## P4H9 (Probable prolyl 4-hydroxylase 9) in Arabidopsis thaliana

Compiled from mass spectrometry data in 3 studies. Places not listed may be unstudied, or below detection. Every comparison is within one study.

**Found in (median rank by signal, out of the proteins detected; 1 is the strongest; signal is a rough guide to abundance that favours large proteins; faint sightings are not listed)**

• whole plant; no. 5400 of 10000 (1 study)
• seed; no. 5000 of 7800 (1 study)

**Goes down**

• imbibed (48 h) vs after-ripened seeds, monosomal fraction, in seeds of Arabidopsis thaliana accession Col-0: 18× (n=3)
• imbibed (48 h) vs after-ripened seeds, monosomal fraction, in seeds of Arabidopsis thaliana accession Cvi-0: 12× (n=3)
• Cvi-0 vs Col-0, imbibed seeds, polysomal fraction, in seeds of Arabidopsis thaliana accession Cvi-0 vs seeds of Arabidopsis thaliana accession Col-0: 3.5× (n=3)